## Mus musculus Cdk20 – Cyclin-dependent kinase 20 [Q9JHU3]

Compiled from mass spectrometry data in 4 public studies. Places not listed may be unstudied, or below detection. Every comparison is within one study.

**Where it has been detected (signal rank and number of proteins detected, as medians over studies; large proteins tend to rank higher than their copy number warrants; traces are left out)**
* primary neurons: no. 2300 of 9200 (1 study)
* round spermatids: no. 4100 of 7000 (1 study)
* brain: no. 6600 of 9900 (1 study)
* liver: no. 7100 of 11000 (1 study)
* kidney: no. 7300 of 11000 (1 study)

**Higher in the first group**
* Ctu1 knockout vs control, both with 50 nM rapamycin, in mouse EPP2 pancreatic cancer cells with doxycycline-induced Cas9: 1.5x (n=5)